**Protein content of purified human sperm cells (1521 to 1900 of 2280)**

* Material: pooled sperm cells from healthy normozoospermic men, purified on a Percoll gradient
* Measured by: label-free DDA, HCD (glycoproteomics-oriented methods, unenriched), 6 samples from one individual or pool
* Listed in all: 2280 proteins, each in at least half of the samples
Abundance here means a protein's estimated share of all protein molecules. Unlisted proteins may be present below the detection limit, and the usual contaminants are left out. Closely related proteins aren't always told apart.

| Symbol | Name | Amount (ppm) | Found in |
| --- | --- | --- | --- |
| TIGAR | Fructose-2,6-bisphosphatase TIGAR | 16 | 6/6 |
| LPP | LIM domain containing preferred translocation partner in lipoma | 16 | 6/6 |
| LIPE | Hormone-sensitive lipase | 16 | 6/6 |
| TUBB | Tubulin beta chain | 16 | 6/6 |
| CCDC7 | Coiled-coil domain-containing protein 7 | 16 | 6/6 |
| DNAJA1 | DnaJ homolog subfamily A member 1 | 16 | 6/6 |
| SFN | 14-3-3 protein sigma | 16 | 6/6 |
| C8orf82 | Chromosome 8 open reading frame 82 | 16 | 6/6 |
| PCBP2 | Poly(rC) binding protein 2 | 16 | 6/6 |
| VPS29 | Vacuolar protein sorting-associated protein 29 | 16 | 6/6 |
| BAG1 | BAG family molecular chaperone regulator 1 | 16 | 6/6 |
| RABAC1 | PRA1 family protein | 16 | 6/6 |
| DCAF1 | DDB1- and CUL4-associated factor 1 | 16 | 6/6 |
| LMNTD2 | Lamin tail domain-containing protein 2 | 16 | 6/6 |
| PAM16 | Mitochondrial import inner membrane translocase subunit TIM16 | 15 | 6/6 |
| GDPD1 | Lysophospholipase D GDPD1 | 15 | 6/6 |
| IFT27 | Intraflagellar transport 27 | 15 | 6/6 |
| A0A3B3IRR2 | IQ domain-containing protein F3 | 15 | 6/6 |
| UCHL5 | Ubiquitin carboxyl-terminal hydrolase isozyme L5 | 15 | 6/6 |
| SEPHS1 | Selenide, water dikinase 1 | 15 | 6/6 |
| GNPDA1 | Glucosamine-6-phosphate deaminase 1 | 15 | 6/6 |
| USO1 | General vesicular transport factor p115 | 15 | 6/6 |
| COPS7B | COP9 signalosome complex subunit 7b | 15 | 6/6 |
| EEF1AKMT4 | EEF1A lysine methyltransferase 4 | 15 | 5/6 |
| LANCL2 | LanC-like protein 2 | 15 | 6/6 |
| MCTS1 | Malignant T-cell-amplified sequence 1 | 15 | 6/6 |
| BLVRB | Flavin reductase (NADPH) | 15 | 6/6 |
| HM13 | Signal peptide peptidase | 15 | 6/6 |
| PGRMC1 | Membrane-associated progesterone receptor component 1 | 15 | 6/6 |
| CFAP119 | Cilia- and flagella-associated protein 119 | 15 | 6/6 |
| SPAG9 | C-Jun-amino-terminal kinase-interacting protein 4 | 15 | 6/6 |
| MMAA | Methylmalonic aciduria type A protein, mitochondrial | 15 | 6/6 |
| VTA1 | Vacuolar protein sorting-associated protein VTA1 homolog | 15 | 6/6 |
| CPE | Carboxypeptidase E | 15 | 6/6 |
| BTF3L4 | Transcription factor BTF3 homolog 4 | 15 | 6/6 |
| CIMAP3 | Ciliary microtubule-associated protein 3 | 15 | 6/6 |
| AGPAT5 | 1-acyl-sn-glycerol-3-phosphate acyltransferase epsilon | 15 | 6/6 |
| SCRN1 | Secernin-1 | 15 | 6/6 |
| MYDGF | Myeloid-derived growth factor | 15 | 6/6 |
| TIMM44 | Mitochondrial import inner membrane translocase subunit TIM44 | 15 | 6/6 |
| TMA16 | Translation machinery-associated protein 16 | 15 | 6/6 |
| CRYZL1 | Quinone oxidoreductase-like protein 1 | 15 | 6/6 |
| PUDP | Pseudouridine-5'-phosphatase | 14 | 5/6 |
| DCTN4 | Dynactin subunit 4 | 14 | 6/6 |
| GSTT1 | Glutathione S-transferase theta-1 | 14 | 6/6 |
| HSDL1 | Inactive hydroxysteroid dehydrogenase-like protein 1 | 14 | 6/6 |
| NAXD | ATP-dependent (S)-NAD(P)H-hydrate dehydratase | 14 | 6/6 |
| TGM4 | Protein-glutamine gamma-glutamyltransferase 4 | 14 | 6/6 |
| GNAS | Guanine nucleotide-binding protein G(s) subunit alpha | 14 | 6/6 |
| ARHGEF7 | Rho guanine nucleotide exchange factor 7 | 14 | 6/6 |
| RND2 | Rho-related GTP-binding protein RhoN | 14 | 6/6 |
| LETMD1 | LETM1 domain-containing protein 1 | 14 | 6/6 |
| LYPLAL1 | Lysophospholipase-like protein 1 | 14 | 6/6 |
| EIPR1 | EARP and GARP complex-interacting protein 1 | 14 | 6/6 |
| PTGDS | Prostaglandin-H2 D-isomerase | 14 | 6/6 |
| SLC25A12 | Electrogenic aspartate/glutamate antiporter SLC25A12, mitochondrial | 14 | 6/6 |
| PLA2G6 | 85/88 kDa calcium-independent phospholipase A2 | 14 | 6/6 |
| CADM1 | Cell adhesion molecule 1 | 14 | 6/6 |
| GARIN5A | Golgi-associated RAB2 interactor protein 5A | 14 | 6/6 |
| STRADA | STE20-related kinase adapter protein alpha | 13 | 6/6 |
| ATG4B | Cysteine protease ATG4B | 13 | 6/6 |
| STT3A | Dolichyl-diphosphooligosaccharide--protein glycosyltransferase subunit STT3A | 13 | 6/6 |
| PTGR1 | Prostaglandin reductase 1 | 13 | 6/6 |
| EEFSEC | Selenocysteine-specific elongation factor | 13 | 6/6 |
| LIPI | Lipase member I | 13 | 6/6 |
| TOLLIP | Toll-interacting protein | 13 | 6/6 |
| MMUT | Methylmalonyl-CoA mutase, mitochondrial | 13 | 6/6 |
| C2orf81 | Uncharacterized protein C2orf81 | 13 | 6/6 |
| RPS4X | Small ribosomal subunit protein eS4, X isoform | 13 | 6/6 |
| SAXO5 | Stabilizer of axonemal microtubules 5 | 13 | 6/6 |
| ISCA2 | Iron-sulfur cluster assembly 2 homolog, mitochondrial | 13 | 5/6 |
| FBXO2 | F-box only protein 2 | 13 | 6/6 |
| STPG4 | Protein STPG4 | 13 | 6/6 |
| PDCD6IP | Programmed cell death 6-interacting protein | 13 | 6/6 |
| RABL2B | Rab-like protein 2B | 13 | 6/6 |
| ANPEP | Aminopeptidase N | 13 | 6/6 |
| LMAN1 | Protein ERGIC-53 | 13 | 6/6 |
| TEX47 | Testis-expressed protein 47 | 13 | 6/6 |
| MROH2B | Maestro heat-like repeat-containing protein family member 2B | 13 | 6/6 |
| ADAM29 | Disintegrin and metalloproteinase domain-containing protein 29 | 13 | 6/6 |
| LRPPRC | Leucine-rich PPR motif-containing protein, mitochondrial | 13 | 6/6 |
| CRYAB | Alpha-crystallin B chain | 13 | 6/6 |
| QARS1 | Glutamine--tRNA ligase | 13 | 6/6 |
| HSPBP1 | Hsp70-binding protein 1 | 13 | 6/6 |
| RDH11 | Retinol dehydrogenase 11 | 13 | 6/6 |
| HSDL2 | Hydroxysteroid dehydrogenase-like protein 2 | 13 | 6/6 |
| LEFTY1 | Left-right determination factor 1 | 13 | 6/6 |
| MOGS | Mannosyl-oligosaccharide glucosidase | 13 | 6/6 |
| MVD | Diphosphomevalonate decarboxylase | 13 | 6/6 |
| NDUFAF4 | NADH dehydrogenase [ubiquinone] 1 alpha subcomplex assembly factor 4 | 13 | 6/6 |
| ALDH1A3 | Retinaldehyde dehydrogenase 3 | 13 | 6/6 |
| NDUFA13 | NADH dehydrogenase [ubiquinone] 1 alpha subcomplex subunit 13 | 12 | 6/6 |
| CBR4 | 3-oxoacyl-[acyl-carrier-protein] reductase | 12 | 6/6 |
| UBL4B | Ubiquitin-like protein 4B | 12 | 6/6 |
| NUP153 | Nuclear pore complex protein Nup153 | 12 | 6/6 |
| PTDSS2 | Phosphatidylserine synthase 2 | 12 | 6/6 |
| AP2A1 | AP-2 complex subunit alpha-1 | 12 | 6/6 |
| INPP1 | Inositol polyphosphate 1-phosphatase | 12 | 6/6 |
| ARFGEF2 | Brefeldin A-inhibited guanine nucleotide-exchange protein 2 | 12 | 6/6 |
| IARS1 | Isoleucine--tRNA ligase, cytoplasmic | 12 | 6/6 |
| PFN4 | Profilin-4 | 12 | 6/6 |
| DENND5A | DENN domain containing 5A | 12 | 6/6 |
| FAF2 | FAS-associated factor 2 | 12 | 6/6 |
| NT5C | 5', 3'-nucleotidase, cytosolic | 12 | 6/6 |
| C2orf74 | Uncharacterized protein C2orf74 | 12 | 6/6 |
| GARIN2 | Golgi-associated RAB2 interactor protein 2 | 12 | 6/6 |
| LRRC34 | Leucine-rich repeat-containing protein 34 | 12 | 6/6 |
| STK33 | Serine/threonine-protein kinase 33 | 12 | 6/6 |
| TXN | Thioredoxin | 12 | 6/6 |
| TMEM53 | Transmembrane protein 53 | 12 | 6/6 |
| CUL2 | Cullin-2 | 12 | 6/6 |
| CCDC159 | Coiled-coil domain-containing protein 159 | 12 | 6/6 |
| PPP2R5C |  | 12 | 6/6 |
| COA3 | Cytochrome c oxidase assembly factor 3 | 12 | 5/6 |
| HEBP2 | Heme-binding protein 2 | 12 | 5/6 |
| CLIC4 | Chloride intracellular channel protein 4 | 12 | 6/6 |
| PDXK | Pyridoxal kinase | 12 | 6/6 |
| CIBAR1 | CBY1-interacting BAR domain-containing protein 1 | 12 | 6/6 |
| PIAS2 | E3 SUMO-protein ligase PIAS2 | 12 | 6/6 |
| NDUFA11 | NADH dehydrogenase [ubiquinone] 1 alpha subcomplex subunit 11 | 12 | 6/6 |
| DNAJC5B | DnaJ homolog subfamily C member 5B | 12 | 6/6 |
| MESD | LRP chaperone MESD | 12 | 6/6 |
| FKBP8 | Peptidyl-prolyl cis-trans isomerase FKBP8 | 12 | 6/6 |
| STX8 | Syntaxin-8 | 12 | 6/6 |
| PMPCA | Mitochondrial-processing peptidase subunit alpha | 12 | 6/6 |
| CCDC146 | Coiled-coil domain-containing protein 146 | 11 | 6/6 |
| SEPTIN6 | Septin-6 | 11 | 6/6 |
| DDX3Y | ATP-dependent RNA helicase DDX3Y | 11 | 6/6 |
| CABS1 | Calcium-binding and spermatid-specific protein 1 | 11 | 6/6 |
| QSOX1 | Sulfhydryl oxidase 1 | 11 | 6/6 |
| CFAP61 | Cilia- and flagella-associated protein 61 | 11 | 6/6 |
| EFR3A | Protein EFR3 homolog A | 11 | 6/6 |
| PFDN2 | Prefoldin subunit 2 | 11 | 6/6 |
| CNP | 2',3'-cyclic-nucleotide 3'-phosphodiesterase | 11 | 6/6 |
| ATP6V1H | V-type proton ATPase subunit H | 11 | 6/6 |
| SFRP1 | Secreted frizzled-related protein 1 | 11 | 6/6 |
| PGM3 | Phosphoacetylglucosamine mutase | 11 | 6/6 |
| CFAP65 | Cilia- and flagella-associated protein 65 | 11 | 6/6 |
| PTBP3 | Polypyrimidine tract-binding protein 3 | 11 | 6/6 |
| AP1M1 | AP-1 complex subunit mu-1 | 11 | 6/6 |
| RAB10 | Ras-related protein Rab-10 | 11 | 6/6 |
| ACTN4 | Alpha-actinin-4 | 11 | 6/6 |
| TMEM11 | Transmembrane protein 11, mitochondrial | 11 | 5/6 |
| AK6 | Adenylate kinase isoenzyme 6 | 11 | 6/6 |
| PPP6R1 | Serine/threonine-protein phosphatase 6 regulatory subunit 1 | 11 | 6/6 |
| PMPCB | Mitochondrial-processing peptidase subunit beta | 11 | 6/6 |
| RABGGTA | Geranylgeranyl transferase type-2 subunit alpha | 11 | 6/6 |
| ALDH5A1 | Succinate-semialdehyde dehydrogenase, mitochondrial | 11 | 6/6 |
| LRRC71 | Leucine-rich repeat-containing protein 71 | 11 | 6/6 |
| GSTCD | Glutathione S-transferase C-terminal domain-containing protein | 11 | 6/6 |
| CIMAP1D | Protein CIMAP1D | 11 | 6/6 |
| GSR | Glutathione reductase, mitochondrial | 11 | 6/6 |
| SLC25A35 | Solute carrier family 25 member 35 | 11 | 6/6 |
| IFT57 | Intraflagellar transport protein 57 homolog | 11 | 6/6 |
| PPM1B | Protein phosphatase 1B | 11 | 6/6 |
| G6PD | Glucose-6-phosphate 1-dehydrogenase | 11 | 6/6 |
| NMB | Neuromedin-B | 11 | 6/6 |
| LMNB2 | Lamin-B2 | 10 | 6/6 |
| ASIP | Agouti-signaling protein | 10 | 6/6 |
| GPD1L | Glycerol-3-phosphate dehydrogenase 1-like protein | 10 | 6/6 |
| TSGA13 | Testis-specific gene 13 protein | 10 | 6/6 |
| NAA50 | N-alpha-acetyltransferase 50 | 10 | 6/6 |
| IFT70A | Intraflagellar transport protein 70A | 10 | 6/6 |
| GCLC | Glutamate--cysteine ligase catalytic subunit | 10 | 6/6 |
| STOM | Stomatin | 10 | 3/6 |
| ARL2 | ADP-ribosylation factor-like protein 2 | 10 | 6/6 |
| NPIPB15 | Nuclear pore complex-interacting protein family member B15 | 10 | 6/6 |
| GSPT2 | Eukaryotic peptide chain release factor GTP-binding subunit ERF3B | 10 | 6/6 |
| SAAL1 | Protein SAAL1 | 10 | 6/6 |
| BCL2L14 | Apoptosis facilitator Bcl-2-like protein 14 | 10 | 6/6 |
| DDAH2 | Putative hydrolase DDAH2 | 10 | 6/6 |
| MLYCD | Malonyl-CoA decarboxylase, mitochondrial | 10 | 6/6 |
| PAK1 | Serine/threonine-protein kinase PAK 1 | 10 | 6/6 |
| PARS2 | Probable proline--tRNA ligase, mitochondrial | 10 | 6/6 |
| SLC25A14 | Solute carrier family 25 member 14 | 10 | 6/6 |
| FAHD2B | Oxaloacetate tautomerase FAHD2B, mitochondrial | 10 | 6/6 |
| C8B | Complement component C8 beta chain | 10 | 5/6 |
| COPG2 | Coatomer subunit gamma-2 | 10 | 6/6 |
| ERGIC3 | Endoplasmic reticulum-Golgi intermediate compartment protein | 10 | 6/6 |
| SCAMP2 | Secretory carrier-associated membrane protein 2 | 10 | 6/6 |
| NUP50 | Nuclear pore complex protein Nup50 | 10 | 6/6 |
| SLC6A16 | Orphan sodium- and chloride-dependent neurotransmitter transporter NTT5 | 9.9 | 6/6 |
| CUL4B | Cullin-4B | 9.9 | 6/6 |
| GAS6 | Growth arrest-specific protein 6 | 9.9 | 6/6 |
| SACM1L | Phosphatidylinositol-3-phosphatase SAC1 | 9.9 | 6/6 |
| COPE | Coatomer subunit epsilon | 9.8 | 6/6 |
| CALU | Calumenin | 9.8 | 6/6 |
| CD81 | Tetraspanin | 9.8 | 6/6 |
| CFAP69 | Cilia- and flagella-associated protein 69 | 9.8 | 6/6 |
| TFG | Protein TFG | 9.8 | 6/6 |
| CHKB | Choline/ethanolamine kinase | 9.7 | 6/6 |
| HDHD5 | Haloacid dehalogenase-like hydrolase domain-containing 5 | 9.7 | 6/6 |
| AASDHPPT | L-aminoadipate-semialdehyde dehydrogenase-phosphopantetheinyl transferase | 9.5 | 6/6 |
| TMEM120A | Transmembrane protein 120A | 9.5 | 6/6 |
| TK2 | Thymidine kinase 2, mitochondrial | 9.5 | 6/6 |
| PITHD1 | PITH domain-containing protein 1 | 9.4 | 6/6 |
| MAT2B | Methionine adenosyltransferase 2 subunit beta | 9.4 | 6/6 |
| ECPAS | Proteasome adapter and scaffold protein ECM29 | 9.4 | 6/6 |
| AHSA1 | Activator of 90 kDa heat shock protein ATPase homolog 1 | 9.4 | 6/6 |
| BASP1 | Brain acid soluble protein 1 | 9.4 | 6/6 |
| BCKDHB | 2-oxoisovalerate dehydrogenase subunit beta, mitochondrial | 9.3 | 6/6 |
| EIF2S1 | Eukaryotic translation initiation factor 2 subunit 1 | 9.3 | 6/6 |
| EML4 | Echinoderm microtubule-associated protein-like 4 | 9.3 | 6/6 |
| CORO1B | Coronin-1B | 9.2 | 5/6 |
| NADSYN1 | Glutamine-dependent NAD(+) synthetase | 9.1 | 6/6 |
| ACTR10 | Actin-related protein 10 | 9.1 | 6/6 |
| PABPC1 | Poly(A) binding protein cytoplasmic 1 | 9.1 | 6/6 |
| RPL13A | Large ribosomal subunit protein uL13 | 9.1 | 6/6 |
| FER | Tyrosine-protein kinase Fer | 9.1 | 6/6 |
| NDUFAF6 | NADH dehydrogenase (ubiquinone) complex I, assembly factor 6 | 9.1 | 6/6 |
| SEC63 | Translocation protein SEC63 homolog | 9.1 | 6/6 |
| IFT56 | Intraflagellar transport protein 56 | 9.1 | 6/6 |
| IPO7 | Importin-7 | 9.1 | 6/6 |
| TGOLN2 | Trans-Golgi network integral membrane protein 2 | 9 | 6/6 |
| FLAD1 | FAD synthase | 9 | 6/6 |
| NAP1L1 | Nucleosome assembly protein 1 like 1 | 9 | 6/6 |
| DPEP1 | Dipeptidase 1 | 9 | 6/6 |
| SMPD2 | Sphingomyelin phosphodiesterase 2 | 8.9 | 6/6 |
| MICAL1 | [F-actin]-monooxygenase MICAL1 | 8.9 | 6/6 |
| ACOT7 | Cytosolic acyl coenzyme A thioester hydrolase | 8.9 | 6/6 |
| RAB17 | Ras-related protein Rab-17 | 8.8 | 5/6 |
| UGGT1 | UDP-glucose:glycoprotein glucosyltransferase 1 | 8.8 | 6/6 |
| BCAP29 | B-cell receptor-associated protein | 8.8 | 6/6 |
| IMMP2L | Mitochondrial inner membrane protease subunit 2 | 8.8 | 6/6 |
| AMZ2 | Archaemetzincin-2 | 8.8 | 6/6 |
| ACO1 | Cytoplasmic aconitate hydratase | 8.8 | 6/6 |
| DHRS7 | Dehydrogenase/reductase SDR family member 7 | 8.8 | 6/6 |
| EIF3B | Eukaryotic translation initiation factor 3 subunit B | 8.7 | 6/6 |
| AP1G1 | AP-1 complex subunit gamma-1 | 8.7 | 6/6 |
| CTSG | Cathepsin G | 8.7 | 6/6 |
| METAP2 | Methionine aminopeptidase 2 | 8.7 | 6/6 |
| GMPR2 | GMP reductase | 8.7 | 5/6 |
| RDH14 | Retinol dehydrogenase 14 | 8.6 | 6/6 |
| MMEL1 | Membrane metallo-endopeptidase-like 1 | 8.6 | 6/6 |
| GLTP | Glycolipid transfer protein | 8.6 | 6/6 |
| ZPR1 | ZPR1 zinc finger | 8.5 | 6/6 |
| SLC9B1 | Sodium/hydrogen exchanger 9B1 | 8.5 | 6/6 |
| ATRN | Attractin | 8.5 | 6/6 |
| OSBP2 | Oxysterol-binding protein 2 | 8.4 | 6/6 |
| SCRN2 | Secernin-2 | 8.4 | 6/6 |
| RAB5A | Ras-related protein Rab-5A | 8.4 | 6/6 |
| PEX11B | Peroxisomal membrane protein 11B | 8.4 | 6/6 |
| TRIM36 | E3 ubiquitin-protein ligase TRIM36 | 8.4 | 6/6 |
| PLCH1 | Phosphoinositide phospholipase C | 8.4 | 6/6 |
| GOT1L1 | Putative aspartate aminotransferase, cytoplasmic 2 | 8.4 | 6/6 |
| PPOX | Protoporphyrinogen oxidase | 8.4 | 6/6 |
| EIF3I | Eukaryotic translation initiation factor 3 subunit I | 8.3 | 6/6 |
| NAA15 | N-alpha-acetyltransferase 15, NatA auxiliary subunit | 8.3 | 6/6 |
| LRP2BP | LRP2-binding protein | 8.3 | 6/6 |
| NRD1 |  | 8.3 | 6/6 |
| A0A5H1ZRS3 |  | 8.2 | 6/6 |
| GCLM | Glutamate--cysteine ligase regulatory subunit | 8.2 | 6/6 |
| TEX36 | Testis-expressed protein 36 | 8.1 | 6/6 |
| SLC25A15 | Mitochondrial ornithine transporter 1 | 8.1 | 6/6 |
| DYDC2 | DPY30 domain-containing protein 2 | 8.1 | 6/6 |
| NADK2 | NAD kinase 2, mitochondrial | 8.1 | 6/6 |
| GATD1 | Glutamine amidotransferase-like class 1 domain-containing protein 1 | 8 | 6/6 |
| HUWE1 | E3 ubiquitin-protein ligase HUWE1 | 7.9 | 6/6 |
| TMCO1 | Calcium load-activated calcium channel | 7.9 | 6/6 |
| HOOK1 | Protein Hook homolog 1 | 7.9 | 6/6 |
| ETFDH | Electron transfer flavoprotein-ubiquinone oxidoreductase | 7.9 | 6/6 |
| DRC7 | Dynein regulatory complex subunit 7 | 7.9 | 6/6 |
| ZMYND10 | Zinc finger MYND domain-containing protein 10 | 7.8 | 6/6 |
| USP11 | Ubiquitin carboxyl-terminal hydrolase 11 | 7.8 | 6/6 |
| PASK | PAS domain-containing serine/threonine-protein kinase | 7.8 | 6/6 |
| CFAP47 | Cilia- and flagella-associated protein 47 | 7.8 | 6/6 |
| PTGES2 | Prostaglandin E synthase 2 | 7.8 | 6/6 |
| SEC14L1 | SEC14-like protein 1 | 7.8 | 6/6 |
| DERL1 | Derlin-1 | 7.8 | 6/6 |
| SSR1 | Translocon-associated protein subunit alpha | 7.7 | 5/6 |
| GALE | UDP-glucose 4-epimerase | 7.7 | 6/6 |
| PELO | Protein pelota homolog | 7.7 | 6/6 |
| EHD1 | EH domain-containing protein 1 | 7.7 | 6/6 |
| ARL13A | ADP-ribosylation factor-like protein 13A | 7.6 | 6/6 |
| LYRM1 | LYR motif containing 1 | 7.6 | 5/6 |
| FLOT2 | Flotillin-2 | 7.6 | 6/6 |
| ECM1 | Extracellular matrix protein 1 | 7.6 | 6/6 |
| HERPUD2 | Homocysteine-responsive endoplasmic reticulum-resident ubiquitin-like domain member 2 protein | 7.6 | 6/6 |
| COPA | Coatomer subunit alpha | 7.6 | 6/6 |
| COPB2 | Coatomer subunit beta' | 7.5 | 6/6 |
| CRYZ | Quinone oxidoreductase | 7.5 | 6/6 |
| CLPB | ClpB family mitochondrial disaggregase | 7.5 | 6/6 |
| TKT |  | 7.5 | 6/6 |
| H3BNC9 | Cytoplasmic polyadenylation element-binding protein 1 | 7.5 | 6/6 |
| RER1 | Protein RER1 | 7.5 | 4/6 |
| GPR89B/GPR89A | Golgi pH regulator B | 7.4 | 6/6 |
| FKBP3 | Peptidyl-prolyl cis-trans isomerase FKBP3 | 7.4 | 6/6 |
| MYH9 | Myosin-9 | 7.4 | 6/6 |
| NUP85 | Nuclear pore complex protein Nup85 | 7.3 | 6/6 |
| ABHD17B | Alpha/beta hydrolase domain-containing protein 17B | 7.3 | 6/6 |
| FBXW9 | F-box/WD repeat-containing protein 9 | 7.3 | 6/6 |
| UBE4A | Ubiquitin conjugation factor E4 A | 7.3 | 6/6 |
| ARMH1 | Armadillo-like helical domain containing protein 1 | 7.3 | 6/6 |
| MROH8 | Protein MROH8 | 7.3 | 6/6 |
| STPG3 | Protein STPG3 | 7.3 | 6/6 |
| DDHD1 | Phospholipase DDHD1 | 7.3 | 6/6 |
| RAB1A | Ras-related protein Rab-1A | 7.2 | 6/6 |
| MCCC1 | Methylcrotonyl-CoA carboxylase subunit 1 | 7.2 | 6/6 |
| CCNY | Cyclin-Y | 7.2 | 6/6 |
| GSTM2 | Glutathione S-transferase Mu 2 | 7.2 | 6/6 |
| C5orf52 | Uncharacterized protein C5orf52 | 7.2 | 6/6 |
| GPR179 |  | 7.1 | 6/6 |
| CEP76 | Centrosomal protein of 76 kDa | 7.1 | 6/6 |
| PDCD6 | Programmed cell death protein 6 | 7.1 | 6/6 |
| SEH1L | Nucleoporin SEH1 | 7 | 6/6 |
| COG4 | Conserved oligomeric Golgi complex subunit 4 | 7 | 6/6 |
| F5H5P2 | 2-oxoisovalerate dehydrogenase subunit alpha | 7 | 6/6 |
| TSNAXIP1 | Translin associated factor X interacting protein 1 | 7 | 6/6 |
| SNX8 | Sorting nexin-8 | 7 | 6/6 |
| LYPLA2 | palmitoyl-protein hydrolase | 7 | 6/6 |
| DHX32 | Putative pre-mRNA-splicing factor ATP-dependent RNA helicase DHX32 | 7 | 6/6 |
| CLPP | ATP-dependent Clp protease proteolytic subunit, mitochondrial | 6.9 | 6/6 |
| NRBP1 | Nuclear receptor-binding protein | 6.9 | 6/6 |
| MFGE8 | Lactadherin | 6.9 | 6/6 |
| SMOC2 | SPARC-related modular calcium-binding protein 2 | 6.9 | 6/6 |
| SLC27A4 | Long-chain fatty acid transport protein 4 | 6.9 | 6/6 |
| MYCBPAP | MYCBP-associated protein | 6.8 | 6/6 |
| CCDC38 | Coiled-coil domain-containing protein 38 | 6.8 | 6/6 |
| MORN2 | MORN repeat containing 2 | 6.8 | 6/6 |
| JMJD4 | 2-oxoglutarate and iron-dependent oxygenase JMJD4 | 6.7 | 6/6 |
| SEC61A1 | SEC61 translocon subunit alpha 1 | 6.7 | 6/6 |
| BDH1 | D-beta-hydroxybutyrate dehydrogenase, mitochondrial | 6.7 | 6/6 |
| PPP2R5A | Serine/threonine-protein phosphatase 2A 56 kDa regulatory subunit alpha isoform | 6.7 | 6/6 |
| EIF3A | Eukaryotic translation initiation factor 3 subunit A | 6.6 | 6/6 |
| PEPD | Xaa-Pro dipeptidase | 6.6 | 6/6 |
| TUBG1 | Tubulin gamma-1 chain | 6.6 | 6/6 |
| VPS37A | Vacuolar protein sorting-associated protein 37A | 6.5 | 6/6 |
| HSCB | Iron-sulfur cluster co-chaperone protein HscB | 6.5 | 6/6 |
| SRPK1 | SRSF protein kinase 1 | 6.4 | 6/6 |
| SERPINA5 | Plasma serine protease inhibitor | 6.4 | 6/6 |
| CHORDC1 | Cysteine and histidine-rich domain-containing protein 1 | 6.3 | 6/6 |
| ARL6IP5 | PRA1 family protein 3 | 6.3 | 5/6 |
| PSEN1 | Presenilin | 6.3 | 6/6 |
| PNPLA6 | lysophospholipase | 6.3 | 6/6 |
| LPIN1 | Phosphatidate phosphatase LPIN1 | 6.2 | 6/6 |
| TKTL2 | Transketolase-like protein 2 | 6.2 | 6/6 |
| MLST8 | Target of rapamycin complex subunit LST8 | 6.2 | 6/6 |
| COIL | Coilin | 6.2 | 6/6 |
| FBXO36 | F-box only protein 36 | 6.2 | 6/6 |
| DNMT1 | DNA (cytosine-5)-methyltransferase | 6.1 | 6/6 |
| GPS1 | COP9 signalosome complex subunit 1 | 6.1 | 6/6 |
| HACL1 | 2-hydroxyacyl-CoA lyase 1 | 6.1 | 6/6 |
| GLG1 | Golgi apparatus protein 1 | 6.1 | 6/6 |
| RBM12B | RNA-binding protein 12B | 6.1 | 6/6 |
| PHOSPHO1 | Phosphoethanolamine/phosphocholine phosphatase | 6.1 | 6/6 |
| CORO1C | Coronin-1C | 6 | 6/6 |
| NPTN | Neuroplastin | 6 | 4/6 |
| IPO13 | Importin-13 | 6 | 6/6 |
| COPB1 | Coatomer subunit beta | 6 | 6/6 |
| CTSL | Procathepsin L | 5.9 | 5/6 |
| GRK3 | G protein-coupled receptor kinase 3 | 5.8 | 6/6 |
| SELENOP | Selenoprotein P | 5.8 | 5/6 |
| CENPV | Centromere protein V | 5.8 | 6/6 |
| WDR1 | WD repeat-containing protein 1 | 5.7 | 6/6 |
| ALAD | Delta-aminolevulinic acid dehydratase | 5.7 | 6/6 |
| ADAM7 | ADAM metallopeptidase domain 7 | 5.7 | 6/6 |
| PPM1G | Protein phosphatase 1G | 5.6 | 6/6 |
| NDUFAF3 | NADH dehydrogenase [ubiquinone] 1 alpha subcomplex assembly factor 3 | 5.6 | 5/6 |
| ZG16B | Zymogen granule protein 16B | 5.6 | 6/6 |
| CCDC138 | Coiled-coil domain-containing protein 138 | 5.5 | 6/6 |
| OVCA2 | Esterase OVCA2 | 5.5 | 6/6 |
| CRK | Adapter molecule crk | 5.5 | 6/6 |
| COPS6 | COP9 signalosome complex subunit 6 | 5.4 | 6/6 |
| SPATA31A1 | Spermatogenesis-associated protein 31A1 | 5.4 | 6/6 |
| EZR | Ezrin | 5.4 | 6/6 |
| RAB11FIP5 | Rab11 family-interacting protein 5 | 5.4 | 6/6 |
| TRIM69 | E3 ubiquitin-protein ligase TRIM69 | 5.3 | 6/6 |
| RGPD5 | RANBP2-like and GRIP domain-containing protein 5/6 | 5.3 | 6/6 |
| SBDS | Ribosome maturation protein SBDS | 5.3 | 6/6 |
| LMNTD1 | Lamin tail domain-containing protein 1 | 5.2 | 6/6 |
| PPM1F | Protein phosphatase 1F | 5.2 | 6/6 |
| XPNPEP3 | Xaa-Pro aminopeptidase 3 | 5.2 | 6/6 |
| RP2 | Protein XRP2 | 5.2 | 6/6 |
| PCYT1A | Choline-phosphate cytidylyltransferase A | 5.2 | 6/6 |
| UBL3 | Ubiquitin-like protein 3 | 5.2 | 6/6 |
| UROD | Uroporphyrinogen decarboxylase | 5.2 | 6/6 |
| ATP6V0D1 | V-type proton ATPase subunit | 5.2 | 6/6 |
| TIMM10 | Mitochondrial import inner membrane translocase subunit Tim10 | 5.1 | 4/6 |
| PPP1R36 | Protein phosphatase 1 regulatory subunit 36 | 5.1 | 6/6 |
| LRGUK | Leucine-rich repeat and guanylate kinase domain-containing protein | 5.1 | 6/6 |